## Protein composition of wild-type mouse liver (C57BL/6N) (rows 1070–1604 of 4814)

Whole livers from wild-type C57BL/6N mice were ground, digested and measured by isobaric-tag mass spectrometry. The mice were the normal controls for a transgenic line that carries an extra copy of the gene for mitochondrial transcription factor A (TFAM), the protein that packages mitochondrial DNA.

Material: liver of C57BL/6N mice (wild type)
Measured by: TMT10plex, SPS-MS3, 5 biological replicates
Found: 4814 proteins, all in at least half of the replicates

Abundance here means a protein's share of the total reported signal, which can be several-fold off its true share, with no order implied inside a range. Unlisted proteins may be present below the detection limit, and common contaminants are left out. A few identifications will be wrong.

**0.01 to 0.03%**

| gene name | protein name |
| --- | --- |
| A1bg | Alpha-1B-glycoprotein |
| Aacs | Acetoacetyl-CoA synthetase |
| Aadat | Kynurenine/alpha-aminoadipate aminotransferase, mitochondrial |
| Abca6 | ATP-binding cassette sub-family A member 6 |
| Abcf1 | ATP-binding cassette sub-family F member 1 |
| Abhd11 | sn-1-specific diacylglycerol lipase ABHD11 |
| Acacb | Acetyl-CoA carboxylase 2 |
| Acnat1 | Acyl-coenzyme A amino acid N-acyltransferase 1 |
| Acot12 | Acetyl-coenzyme A thioesterase |
| Acot13 | Acyl-coenzyme A thioesterase 13 |
| Acot2 | Acyl-coenzyme A thioesterase 2, mitochondrial |
| Acp1 | Low molecular weight phosphotyrosine protein phosphatase |
| Acp6 | Lysophosphatidic acid phosphatase type 6 |
| Acsf3 | Malonate--CoA ligase ACSF3, mitochondrial |
| Acsm3 | Acyl-coenzyme A synthetase ACSM3, mitochondrial |
| Acss2 | Acetyl-coenzyme A synthetase, cytoplasmic |
| Acy1 | Aminoacylase-1 |
| Agxt | Alanine--glyoxylate aminotransferase |
| Ahcyl1 | S-adenosylhomocysteine hydrolase-like protein 1 |
| Ahsa1 | Activator of 90 kDa heat shock protein ATPase homolog 1 |
| Akap9 | A-kinase anchor protein 9 |
| Akr1c12 | Aldo-keto reductase a |
| Akr1c19 | Aldo-keto reductase family 1, member C19 |
| Alcam | CD166 antigen |
| Amt | Aminomethyltransferase, mitochondrial |
| Ank1 | Ankyrin-1 |
| Anp32e | Acidic leucine-rich nuclear phosphoprotein 32 family member E |
| Anxa11 | Annexin A11 |
| Anxa7 | Annexin A7 |
| Ap1b1 | AP-1 complex subunit beta-1 |
| Ap2a2 | AP-2 complex subunit alpha-2 |
| Ap3b1 | AP-3 complex subunit beta-1 |
| Ap3d1 | AP-3 complex subunit delta-1 |
| Apeh | Acylamino-acid-releasing enzyme |
| Api5 | Apoptosis inhibitor 5 |
| Apmap | Adipocyte plasma membrane-associated protein |
| Arf1/Arf3/Arf2 | ADP-ribosylation factor 1 |
| Arhgdia | Rho GDP-dissociation inhibitor 1 |
| Arhgef12 | Rho guanine nucleotide exchange factor 12 |
| Arpc3 | Actin-related protein 2/3 complex subunit 3 |
| Asgr1 | Asialoglycoprotein receptor 1 |
| Asrgl1 | Isoaspartyl peptidase/L-asparaginase |
| Atad1 | Outer mitochondrial transmembrane helix translocase |
| Atl3 | Atlastin-3 |
| Atp1b1 | Sodium/potassium-transporting ATPase subunit beta-1 |
| Atp5mk | ATP synthase F(0) complex subunit k, mitochondrial |
| Atp6v1b2 | V-type proton ATPase subunit B, brain isoform |
| Atp6v1e1 | V-type proton ATPase subunit E 1 |
| Atxn2 | Ataxin-2 |
| Bbox1 | Gamma-butyrobetaine dioxygenase |
| Bche | Cholinesterase |
| Bclaf1 | Bcl-2-associated transcription factor 1 |
| Bgn | Biglycan |
| Bin1 | Myc box-dependent-interacting protein 1 |
| Bsg | Basigin |
| Btf3 | Transcription factor BTF3 |
| Cab39 | Calcium-binding protein 39 |
| Cacybp | Calcyclin-binding protein |
| Capza2 | F-actin-capping protein subunit alpha-2 |
| Cavin3 | Caveolae-associated protein 3 |
| Cbx3 | Chromobox protein homolog 3 |
| Ccar1 | Cell division cycle and apoptosis regulator protein 1 |
| Ccdc124 | Coiled-coil domain-containing protein 124 |
| Ccdc22 | Coiled-coil domain-containing protein 22 |
| Ccdc25 | Coiled-coil domain-containing protein 25 |
| Ccs | Copper chaperone for superoxide dismutase |
| Cdh2 | Cadherin-2 |
| Cdkn2aip | CDKN2A-interacting protein |
| Cdo1 | Cysteine dioxygenase type 1 |
| Cdv3 | Protein CDV3 |
| Celf1 | CUGBP Elav-like family member 1 |
| Cers2 | Ceramide synthase 2 |
| Ces2c | Acylcarnitine hydrolase |
| Ces2g | Carboxylic ester hydrolase |
| Ces3b | Carboxylesterase 3B |
| Cfh | Complement factor H |
| Cfi | Complement factor I |
| Cherp | Calcium homeostasis endoplasmic reticulum protein |
| Chmp3 | Charged multivesicular body protein 3 |
| Chordc1 | Cysteine and histidine-rich domain-containing protein 1 |
| Ckap5 | Cytoskeleton-associated protein 5 |
| Clec4f | C-type lectin domain family 4 member F |
| Clic4 | Chloride intracellular channel protein 4 |
| Cmbl | Carboxymethylenebutenolidase homolog |
| Cnpy3 | Protein canopy homolog 3 |
| Coa7 | Cytochrome c oxidase assembly factor 7 |
| Copb2 | Coatomer subunit beta' |
| Cope | Coatomer subunit epsilon |
| Cops3 | COP9 signalosome complex subunit 3 |
| Cops7a | COP9 signalosome complex subunit 7a |
| Coq3 | Ubiquinone biosynthesis O-methyltransferase, mitochondrial |
| Coro7 | Coronin-7 |
| Cox16 | Cytochrome c oxidase assembly protein COX16 homolog, mitochondrial |
| Cox4i1 | Cytochrome c oxidase subunit 4 isoform 1, mitochondrial |
| Cp | Ceruloplasmin |
| Cpne3 | Copine-3 |
| Cpped1 | Serine/threonine-protein phosphatase CPPED1 |
| Cpq | Carboxypeptidase Q |
| Cpt1a | Carnitine O-palmitoyltransferase 1, liver isoform |
| Crk | Adapter molecule crk |
| Crkl | Crk-like protein |
| Crot | Peroxisomal carnitine O-octanoyltransferase |
| Ctnnb1 | Catenin beta-1 |
| Ctsh | Pro-cathepsin H |
| Ctsz | Cathepsin Z |
| Cul3 | Cullin-3 |
| Cul4a | Cullin-4A |
| Cyp2b9 | Cytochrome P450 2B9 |
| Cyp2c54 | Cytochrome P450 2C54 |
| Cyp2c70 | Cytochrome P450 2C70 |
| Cyp2d10 | Cytochrome P450 2D10 |
| Cyp2d26 | Cytochrome P450 2D26 |
| Cyp2f2 | Cytochrome P450 2F2 |
| Cyp2j5 | Cytochrome P450 2J5 |
| Dag1 | Dystroglycan 1 |
| Dctn2 | Dynactin subunit 2 |
| Ddb1 | DNA damage-binding protein 1 |
| Ddi2 | Protein DDI1 homolog 2 |
| Ddx23 | Probable ATP-dependent RNA helicase DDX23 |
| Ddx42 | ATP-dependent RNA helicase DDX42 |
| Ddx6 | Probable ATP-dependent RNA helicase DDX6 |
| Decr2 | Peroxisomal 2,4-dienoyl-CoA reductase [(3E)-enoyl-CoA-producing] |
| Dek | Protein DEK |
| Deptor | DEP domain-containing mTOR-interacting protein |
| Dhtkd1 | 2-oxoadipate dehydrogenase complex component E1 |
| Dnaja3 | DnaJ homolog subfamily A member 3, mitochondrial |
| Dnajb1 | DnaJ homolog subfamily B member 1 |
| Dnajb11 | DnaJ homolog subfamily B member 11 |
| Dnajc19 | Mitochondrial import inner membrane translocase subunit TIM14 |
| Dnajc7 | DnaJ homolog subfamily C member 7 |
| Dnm2 | Dynamin-2 |
| Dnpep | Aspartyl aminopeptidase |
| Dpp3 | Dipeptidyl peptidase 3 |
| Dpp4 | Dipeptidyl peptidase 4 |
| Dpysl3 | Dihydropyrimidinase-related protein 3 |
| Dsg2 | Desmoglein-2 |
| Dync1i2 | Cytoplasmic dynein 1 intermediate chain 2 |
| Echdc1 | Ethylmalonyl-CoA decarboxylase |
| Echdc2 | Enoyl-CoA hydratase domain-containing protein 2, mitochondrial |
| Edf1 | Endothelial differentiation-related factor 1 |
| Eefsec | Selenocysteine-specific elongation factor |
| Eftud2 | 116 kDa U5 small nuclear ribonucleoprotein component |
| Eif2a | Eukaryotic translation initiation factor 2A |
| Eif3b | Eukaryotic translation initiation factor 3 subunit B |
| Eif4a2 | Eukaryotic initiation factor 4A-II |
| Elavl1 | ELAV-like protein 1 |
| Elovl2 | Very long chain fatty acid elongase 2 |
| Emc7 | Endoplasmic reticulum membrane protein complex subunit 7 |
| Emc8 | ER membrane protein complex subunit 8 |
| Entpd5 | Ectonucleoside triphosphate diphosphohydrolase 5 |
| Epn1 | Epsin-1 |
| Eps15 | Epidermal growth factor receptor substrate 15 |
| Erap1 | Endoplasmic reticulum aminopeptidase 1 |
| Erp44 | Endoplasmic reticulum resident protein 44 |
| Esd | S-formylglutathione hydrolase |
| Ethe1 | Persulfide dioxygenase ETHE1, mitochondrial |
| Etnppl | Ethanolamine-phosphate phospho-lyase |
| Ewsr1 | RNA-binding protein EWS |
| Fadd | FAS-associated death domain protein |
| Farsa | Phenylalanine--tRNA ligase alpha subunit |
| Farsb | Phenylalanine--tRNA ligase beta subunit |
| Fdxr | NADPH:adrenodoxin oxidoreductase, mitochondrial |
| Fermt2 | Fermitin family homolog 2 |
| Fetub | Fetuin-B |
| Fkbp15 | FK506-binding protein 15 |
| Fkbp2 | Peptidyl-prolyl cis-trans isomerase FKBP2 |
| Fkbp8 | Peptidyl-prolyl cis-trans isomerase FKBP8 |
| Flot1 | Flotillin-1 |
| Fubp1 | Far upstream element-binding protein 1 |
| Fubp3 | Far upstream element (FUSE) binding protein 3 |
| Fxr1 | RNA-binding protein FXR1 |
| Fyco1 | FYVE and coiled-coil domain-containing protein 1 |
| Gaa | Lysosomal alpha-glucosidase |
| Gabarap/Gabarapl1 | Gamma-aminobutyric acid receptor-associated protein |
| Gbp7 | Guanylate-binding protein 7 |
| Gchfr | GTP cyclohydrolase 1 feedback regulatory protein |
| Gclm | Glutamate--cysteine ligase regulatory subunit |
| Gcn1 | Stalled ribosome sensor GCN1 |
| Gcsh | Glycine cleavage system H protein, mitochondrial |
| Glyctk | Glycerate kinase |
| Gm21992 | RNA-binding protein 14 |
| Gm2a | Ganglioside GM2 activator |
| Gmps | GMP synthase [glutamine-hydrolyzing] |
| Gne | Bifunctional UDP-N-acetylglucosamine 2-epimerase/N-acetylmannosamine kinase |
| Gnpnat1 | Glucosamine 6-phosphate N-acetyltransferase |
| Golga5 | Golgin subfamily A member 5 |
| Gopc | Golgi-associated PDZ and coiled-coil motif-containing protein |
| Gpd2 | Glycerol-3-phosphate dehydrogenase, mitochondrial |
| Gpx4 | Phospholipid hydroperoxide glutathione peroxidase GPX4 |
| Gripap1 | GRIP1-associated protein 1 |
| Gsr | Glutathione reductase, mitochondrial |
| Gstm3 | Glutathione S-transferase Mu 3 |
| Gtf2i | General transcription factor II-I |
| H1-3 | Histone H1.3 |
| H2-D1 | H-2 class I histocompatibility antigen, D-B alpha chain |
| H2-K1 | H-2 class I histocompatibility antigen, K-B alpha chain |
| H6pd | GDH/6PGL endoplasmic bifunctional protein |
| Habp4 | Intracellular hyaluronan-binding protein 4 |
| Hcfc1 | Host cell factor 1 |
| Hdhd3 | Haloacid dehalogenase-like hydrolase domain-containing protein 3 |
| Hgs | Hepatocyte growth factor-regulated tyrosine kinase substrate |
| Hip1r | Huntingtin-interacting protein 1-related protein |
| Hmbs | Porphobilinogen deaminase |
| Hmgb3 | High mobility group protein B3 |
| Hmgcs1 | Hydroxymethylglutaryl-CoA synthase, cytoplasmic |
| Hmgn2 | Non-histone chromosomal protein HMG-17 |
| Hmgn5 | High mobility group nucleosome-binding domain-containing protein 5 |
| Hnrnpa1 | Heterogeneous nuclear ribonucleoprotein A1 |
| Hnrnph1 | Heterogeneous nuclear ribonucleoprotein H |
| Hnrnpr | Heterogeneous nuclear ribonucleoprotein Q |
| Hnrnpul1 | Heterogeneous nuclear ribonucleoprotein U-like protein 1 |
| Hnrnpul2 | Heterogeneous nuclear ribonucleoprotein U-like protein 2 |
| Hoga1 | 4-hydroxy-2-oxoglutarate aldolase, mitochondrial |
| Hook3 | Protein Hook homolog 3 |
| Hpgd | 15-hydroxyprostaglandin dehydrogenase [NAD(+)] |
| Hsd17b12 | Very-long-chain 3-oxoacyl-CoA reductase |
| Hspb8 | Heat shock protein beta-8 |
| Htatip2 | Protein HTATIP2 |
| Huwe1 | E3 ubiquitin-protein ligase HUWE1 |
| Iars1 | Isoleucine--tRNA ligase, cytoplasmic |
| Iars2 | Isoleucine--tRNA ligase, mitochondrial |
| Ide | Insulin-degrading enzyme |
| Idi1 | Isopentenyl-diphosphate Delta-isomerase 1 |
| Ik | Protein Red |
| Impdh2 | Inosine-5'-monophosphate dehydrogenase 2 |
| Inhca | Inhibitor of carbonic anhydrase |
| Ist1 | IST1 homolog |
| Itga1 | Integrin alpha-1 |
| Itih1 | Inter-alpha-trypsin inhibitor heavy chain H1 |
| Itpa | Inosine triphosphate pyrophosphatase |
| Itsn1 | Intersectin-1 |
| Itsn2 | Intersectin-2 |
| Iyd | Iodotyrosine deiodinase 1 |
| Jup | Junction plakoglobin |
| Kank2 | KN motif and ankyrin repeat domain-containing protein 2 |
| Keg1 | Glycine N-acyltransferase-like protein Keg1 |
| Khdrbs1 | KH domain-containing, RNA-binding, signal transduction-associated protein 1 |
| Kif1c | Kinesin-like protein KIF1C |
| Klc4 | Kinesin light chain 4 |
| Kmo | Kynurenine 3-monooxygenase |
| Kpnb1 | Importin subunit beta-1 |
| Kras | GTPase KRas |
| Krt19 | Keratin, type I cytoskeletal 19 |
| Ktn1 | Kinectin 1 |
| Lactb | Serine beta-lactamase-like protein LACTB, mitochondrial |
| Larp4 | La-related protein 4 |
| Larp4b | La-related protein 4B |
| Lgals1 | Galectin-1 |
| Lmo7 | LIM domain only 7 |
| Lrba | Lipopolysaccharide-responsive and beige-like anchor protein |
| Lrrc47 | Leucine-rich repeat-containing protein 47 |
| Lsm12 | Protein LSM12 |
| Lum | Lumican |
| Lypla1 | Acyl-protein thioesterase 1 |
| Lyrm4 | LYR motif-containing protein 4 |
| Mapk1 | Mitogen-activated protein kinase 1 |
| Marcksl1 | MARCKS-related protein |
| Mat2a | S-adenosylmethionine synthase isoform type-2 |
| Mbl1 | Mannose-binding protein A |
| Mcee | Methylmalonyl-CoA epimerase, mitochondrial |
| Mcts1 | Malignant T-cell-amplified sequence 1 |
| Metap2 | Methionine aminopeptidase 2 |
| Mgst1 | Microsomal glutathione S-transferase 1 |
| Mmab | Corrinoid adenosyltransferase MMAB |
| Mob1a/Mob1b | MOB kinase activator 1A |
| Mocs1 | Molybdenum cofactor biosynthesis protein 1 |
| Mpp1 | 55 kDa erythrocyte membrane protein |
| Mprip | Myosin phosphatase Rho-interacting protein |
| Mrpl1 | Large ribosomal subunit protein uL1m |
| Mrpl11 | Large ribosomal subunit protein uL11m |
| Mrpl12 | Large ribosomal subunit protein bL12m |
| Mrpl2 | Large ribosomal subunit protein uL2m |
| Mrpl44 | Large ribosomal subunit protein mL44 |
| Mrpl54 | Large ribosomal subunit protein mL54 |
| Mrpl9 | Large ribosomal subunit protein bL9m |
| Mrps15 | Small ribosomal subunit protein uS15m |
| Mrps26 | Small ribosomal subunit protein mS26 |
| Mrps34 | Small ribosomal subunit protein mS34 |
| Mrps9 | Small ribosomal subunit protein uS9m |
| Mrrf | Ribosome-recycling factor, mitochondrial |
| Mta2 | Metastasis-associated protein MTA2 |
| Mtfr1l | Mitochondrial fission regulator 1-like |
| Mthfsl | 5-formyltetrahydrofolate cyclo-ligase |
| Mug2 | Murinoglobulin-2 |
| Myef2 | Myelin expression factor 2 |
| Napg | Gamma-soluble NSF attachment protein |
| Nck1 | SH2/SH3 adapter protein Nck1 |
| Ndufaf2 | NADH dehydrogenase [ubiquinone] 1 alpha subcomplex assembly factor 2 |
| Ndufaf4 | NADH dehydrogenase [ubiquinone] 1 alpha subcomplex assembly factor 4 |
| Ndufb4 | NADH dehydrogenase [ubiquinone] 1 beta subcomplex subunit 4 |
| Ndufs7 | NADH dehydrogenase [ubiquinone] iron-sulfur protein 7, mitochondrial |
| Nedd4 | E3 ubiquitin-protein ligase NEDD4 |
| Nfs1 | Cysteine desulfurase |
| Nfu1 | NFU1 iron-sulfur cluster scaffold homolog, mitochondrial |
| Nhlrc2 | NHL repeat-containing protein 2 |
| Nmi | N-myc-interactor |
| Nmt1 | Glycylpeptide N-tetradecanoyltransferase 1 |
| Nolc1 | Nucleolar and coiled-body phosphoprotein 1 |
| Nomo1 | BOS complex subunit NOMO1 |
| Nop16 | Nucleolar protein 16 |
| Nop58 | Nucleolar protein 58 |
| Npc2 | NPC intracellular cholesterol transporter 2 |
| Npepps | Puromycin-sensitive aminopeptidase |
| Nqo1 | NAD(P)H dehydrogenase [quinone] 1 |
| Nub1 | NEDD8 ultimate buster 1 |
| Numb | Protein numb homolog |
| Nup50 | Nuclear pore complex protein Nup50 |
| Nup98 | Nuclear pore complex protein Nup98-Nup96 |
| Ociad1 | OCIA domain-containing protein 1 |
| Orm1 | Alpha-1-acid glycoprotein 1 |
| Osbp | Oxysterol-binding protein 1 |
| Oxsm | 3-oxoacyl-[acyl-carrier-protein] synthase, mitochondrial |
| Pacsin3 | Protein kinase C and casein kinase II substrate protein 3 |
| Paics | Bifunctional phosphoribosylaminoimidazole carboxylase/phosphoribosylaminoimidazole succinocarboxamide synthetase |
| Palld | Palladin |
| Palmd | Palmdelphin |
| Pard3 | Partitioning defective 3 homolog |
| Pcbd1 | Pterin-4-alpha-carbinolamine dehydratase |
| Pcbd2 | Pterin-4-alpha-carbinolamine dehydratase 2 |
| Pcbp2 | Poly(rC) binding protein 2 |
| Pcdh1 | Protocadherin 1 |
| Pcnp | PEST proteolytic signal-containing nuclear protein |
| Pcyt1a | Choline-phosphate cytidylyltransferase A |
| Pcyt2 | Ethanolamine-phosphate cytidylyltransferase |
| Pdcd4 | Programmed cell death protein 4 |
| Pdxdc1 | Pyridoxal-dependent decarboxylase domain-containing protein 1 |
| Pex14 | Peroxisomal membrane protein PEX14 |
| Pex19 | Peroxisomal biogenesis factor 19 |
| Pfdn2 | Prefoldin subunit 2 |
| Pgm3 | Phosphoacetylglucosamine mutase |
| Pgp | Glycerol-3-phosphate phosphatase |
| Phldb2 | Pleckstrin homology-like domain family B member 2 |
| Pitpnb | Phosphatidylinositol transfer protein beta isoform |
| Plaa | Phospholipase A-2-activating protein |
| Plekha5 | Pleckstrin homology domain containing, family A member 5 |
| Plxnb2 | Plexin-B2 |
| Pmpcb | Mitochondrial-processing peptidase subunit beta |
| Pnn | Pinin |
| Poldip3 | Polymerase delta-interacting protein 3 |
| Pon1 | Serum paraoxonase/arylesterase 1 |
| Ppa2 | Inorganic pyrophosphatase 2, mitochondrial |
| Ppfibp2 | Liprin-beta-2 |
| Ppm1g | Protein phosphatase 1G |
| Ppp1r12a | Protein phosphatase 1 regulatory subunit 12A |
| Ppp1r21 | Protein phosphatase 1 regulatory subunit 21 |
| Ppp5c | Serine/threonine-protein phosphatase 5 |
| Preb | Guanine nucleotide-exchange factor SEC12 |
| Prelp | Prolargin |
| Prpf19 | Pre-mRNA-processing factor 19 |
| Prpf3 | U4/U6 small nuclear ribonucleoprotein Prp3 |
| Prpf6 | Pre-mRNA-processing factor 6 |
| Prps1 | Ribose-phosphate pyrophosphokinase 1 |
| Prrc2a | Protein PRRC2A |
| Prxl2a | Peroxiredoxin-like 2A |
| Psap | Prosaposin |
| Psmb2 | Proteasome subunit beta type-2 |
| Psmd12 | 26S proteasome non-ATPase regulatory subunit 12 |
| Psmd13 | 26S proteasome non-ATPase regulatory subunit 13 |
| Psmd14 | 26S proteasome non-ATPase regulatory subunit 14 |
| Psmd5 | 26S proteasome non-ATPase regulatory subunit 5 |
| Psmd6 | 26S proteasome non-ATPase regulatory subunit 6 |
| Psme3 | Proteasome activator complex subunit 3 |
| Pter | N-acetyltaurine hydrolase |
| Ptges2 | Prostaglandin E synthase 2 |
| Ptgr2 | Prostaglandin reductase 2 |
| Ptma | Prothymosin alpha |
| Purb | Transcriptional regulator protein Pur-beta |
| Pycr3 | Pyrroline-5-carboxylate reductase 3 |
| Pym1 | Partner of Y14 and mago |
| Q5EBG8 | Uncharacterized protein C1orf50 homolog |
| Qki | KH domain-containing RNA-binding protein QKI |
| Rab11b/Rab11a | Ras-related protein Rab-11B |
| Rab1a | Ras-related protein Rab-1A |
| Rab7a | Ras-related protein Rab-7a |
| Rabep1 | Rab GTPase-binding effector protein 1 |
| Rabep2 | Rab GTPase-binding effector protein 2 |
| Ranbp3 | Ran-binding protein 3 |
| Rangap1 | Ran GTPase-activating protein 1 |
| Rap1a | Ras-related protein Rap-1A |
| Raph1 | Ras association (RalGDS/AF-6) and pleckstrin homology domains 1 |
| Rbbp9 | Serine hydrolase RBBP9 |
| Rbm10 | RNA-binding protein 10 |
| Rbm25 | RNA-binding protein 25 |
| Rcc1 | Regulator of chromosome condensation |
| Rdh11 | Retinol dehydrogenase 11 |
| Rigi | Antiviral innate immune response receptor RIG-I |
| Rmdn1 | Regulator of microtubule dynamics protein 1 |
| Rnh1 | Ribonuclease inhibitor |
| Rock2 | Rho-associated protein kinase 2 |
| Rpl36a | Large ribosomal subunit protein eL42 |
| Rpl37a | Large ribosomal subunit protein eL43 |
| Rpn2 | Dolichyl-diphosphooligosaccharide--protein glycosyltransferase subunit 2 |
| Rps10 | Small ribosomal subunit protein eS10 |
| Rps15a | Small ribosomal subunit protein uS8 |
| Rps27 | Small ribosomal subunit protein eS27 |
| Rsl1d1 | Ribosomal L1 domain-containing protein 1 |
| Rufy3 | Protein RUFY3 |
| Ruvbl1 | RuvB-like 1 |
| Ruvbl2 | RuvB-like 2 |
| Sae1 | SUMO-activating enzyme subunit 1 |
| Sar1a | Small COPII coat GTPase SAR1A |
| Sart1 | U4/U6.U5 tri-snRNP-associated protein 1 |
| Sart3 | Spliceosome associated factor 3, U4/U6 recycling protein |
| Scfd1 | Sec1 family domain-containing protein 1 |
| Sec16b | Protein transport protein Sec16B |
| Sec24a | Protein transport protein Sec24A |
| Septin11 | Septin-11 |
| Septin2 | Septin-2 |
| Serpina1b | Alpha-1-antitrypsin 1-2 |
| Serpina6 | Corticosteroid-binding globulin |
| Serpinf2 | Alpha-2-antiplasmin |
| Serping1 | Plasma protease C1 inhibitor |
| Shtn1 | Shootin-1 |
| Sirt5 | NAD-dependent protein deacylase sirtuin-5, mitochondrial |
| Skp1 | S-phase kinase-associated protein 1 |
| Skt | Sickle tail protein |
| Slc10a1 | Hepatic sodium/bile acid cotransporter |
| Slc25a15 | Mitochondrial ornithine transporter 1 |
| Slc25a20 | Mitochondrial carnitine/acylcarnitine carrier protein |
| Slc4a1 | Band 3 anion transport protein |
| Slmap | Sarcolemmal membrane-associated protein |
| Sltm | SAFB-like transcription modulator |
| Smap2 | Stromal membrane-associated protein 2 |
| Smarcc2 | SWI/SNF complex subunit SMARCC2 |
| Snrpa1 | U2 small nuclear ribonucleoprotein A' |
| Snrpd2 | Small nuclear ribonucleoprotein Sm D2 |
| Snx12 | Sorting nexin-12 |
| Snx6 | Sorting nexin-6 |
| Son | Protein SON |
| Spag9 | C-Jun-amino-terminal kinase-interacting protein 4 |
| Spart | Spartin |
| Srp14 | Signal recognition particle 14 kDa protein |
| Srsf11 | Serine and arginine-rich splicing factor 11 |
| Ssbp1 | Single-stranded DNA-binding protein |
| Ssr1 | Translocon-associated protein subunit alpha |
| Stard10 | START domain-containing protein 10 |
| Stau1 | Double-stranded RNA-binding protein Staufen homolog 1 |
| Stim1 | Stromal interaction molecule 1 |
| Strap | Serine-threonine kinase receptor-associated protein |
| Sugct | Succinyl-CoA:glutarate CoA-transferase |
| Supt5h | Transcription elongation factor SPT5 |
| Svil | Supervillin |
| Syap1 | Synapse-associated protein 1 |
| Taco1 | Translational activator of cytochrome c oxidase 1 |
| Tbcb | Tubulin-folding cofactor B |
| Tcea1 | Transcription elongation factor A protein 1 |
| Tdo2 | Tryptophan 2,3-dioxygenase |
| Tfg | TFG protein |
| Timm13 | Mitochondrial import inner membrane translocase subunit Tim13 |
| Timm9 | Mitochondrial import inner membrane translocase subunit Tim9 |
| Tmed9 | Transmembrane emp24 domain-containing protein 9 |
| Tmem30a | Cell cycle control protein 50A |
| Tmod3 | Tropomodulin-3 |
| Tnxb | Tenascin X |
| Tomm34 | Mitochondrial import receptor subunit TOM34 |
| Top2b | DNA topoisomerase 2-beta |
| Tpmt | Thiopurine S-methyltransferase |
| Tpp2 | Tripeptidyl-peptidase 2 |
| Trim25 | E3 ubiquitin/ISG15 ligase TRIM25 |
| Triobp | TRIO and F-actin-binding protein |
| Trip4 | Activating signal cointegrator 1 |
| Trnt1 | CCA tRNA nucleotidyltransferase 1, mitochondrial |
| Ttpa | Alpha-tocopherol transfer protein |
| Tuba1c | Tubulin alpha-1C chain |
| Tubb2a | Tubulin beta-2A chain |
| Twf1 | Twinfilin-1 |
| Txnrd2 | Thioredoxin reductase 2, mitochondrial |
| U2af1 | Splicing factor U2AF 35 kDa subunit |
| Ube2m | NEDD8-conjugating enzyme Ubc12 |
| Ubl4a | Ubiquitin-like protein 4A |
| Umps | Uridine 5'-monophosphate synthase |
| Urad | 2-oxo-4-hydroxy-4-carboxy-5-ureidoimidazoline decarboxylase |
| Urod | Uroporphyrinogen decarboxylase |
| Usp14 | Ubiquitin carboxyl-terminal hydrolase 14 |
| Usp47 | Ubiquitin carboxyl-terminal hydrolase 47 |
| Vapa | Vesicle-associated membrane protein-associated protein A |
| Vcpip1 | Deubiquitinating protein VCPIP1 |
| Vdac3 | Non-selective voltage-gated ion channel VDAC3 |
| Vtn | Vitronectin |
| Wasl | Actin nucleation-promoting factor WASL |
| Wbp11 | WW domain-binding protein 11 |
| Wnk1 | Serine/threonine-protein kinase WNK1 |
| Xirp2 | Xin actin-binding repeat-containing protein 2 |
| Ywhah | 14-3-3 protein eta |
| Ywhaq | 14-3-3 protein theta |
| Zc3h15 | Zinc finger CCCH domain-containing protein 15 |
| Znf638 | Zinc finger protein 638 |

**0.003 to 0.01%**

| gene | protein |
| --- | --- |
| Acy3 | N-acyl-aromatic-L-amino acid amidohydrolase (carboxylate-forming) |
| Add1 | Alpha-adducin |
| Agfg1 | Arf-GAP domain and FG repeat-containing protein 1 |
| Alad | Delta-aminolevulinic acid dehydratase |
| Ank3 | Ankyrin-3 |
| Ankhd1 | Ankyrin repeat and KH domain containing 1 |
| Aox1 | Aldehyde oxidase 1 |
| Arih1 | E3 ubiquitin-protein ligase ARIH1 |
| Btd | Biotinidase |
| Chmp2a | Charged multivesicular body protein 2a |
| Cmas | N-acylneuraminate cytidylyltransferase |
| Cpsf6 | Cleavage and polyadenylation specificity factor subunit 6 |
| Cyp2c37 | Cytochrome P450 2C37 |
| Cyp4v2 | Cytochrome P450 4V2 |
| Eloc | Elongin-C |
| Flii | Protein flightless-1 homolog |
| Gcat | 2-amino-3-ketobutyrate coenzyme A ligase, mitochondrial |
| Gosr2 | Golgi SNAP receptor complex member 2 |
| Gsdmd | Gasdermin-D |
| Hnrnpll | Heterogeneous nuclear ribonucleoprotein L-like |
| Igtp | Immunity-related GTPase family M protein 3 |
| Kyat1 | Kynurenine--oxoglutarate transaminase 1 |
| L2hgdh | L-2-hydroxyglutarate dehydrogenase, mitochondrial |
| Lbr | Delta(14)-sterol reductase LBR |
| Map2k1 | Dual specificity mitogen-activated protein kinase kinase 1 |
| Marcks | Myristoylated alanine-rich C-kinase substrate |
| Mpc2 | Mitochondrial pyruvate carrier 2 |
| Mrpl13 | Large ribosomal subunit protein uL13m |
| Mrpl58 | Large ribosomal subunit protein mL62 |
| Mrps35 | Small ribosomal subunit protein mS35 |
| Mydgf | Myeloid-derived growth factor |
| Ndufa2 | NADH dehydrogenase [ubiquinone] 1 alpha subcomplex subunit 2 |
| Os9 | Protein OS-9 |
| Pdcd5 | Programmed cell death protein 5 |
| Pdxk | Pyridoxal kinase |
| Pex5 | Peroxisomal targeting signal 1 receptor |
| Prodh2 | Hydroxyproline dehydrogenase |
| Prpf8 | Pre-mRNA-processing-splicing factor 8 |
| Rbm3 | RNA-binding protein 3 |
| Rprd1b | Regulation of nuclear pre-mRNA domain-containing protein 1B |
| Rps27l | Small ribosomal subunit protein eS27-like |
| Safb2 | Scaffold attachment factor B2 |
| Smarca5 | SWI/SNF-related matrix-associated actin-dependent regulator of chromatin subfamily A member 5 |
| Snrpd1 | Small nuclear ribonucleoprotein Sm D1 |
| Srp9 | Signal recognition particle 9 kDa protein |
| Ube2v2 | Ubiquitin-conjugating enzyme E2 variant 2 |
| Upb1 | Beta-ureidopropionase |
| Usp15 | Ubiquitin carboxyl-terminal hydrolase 15 |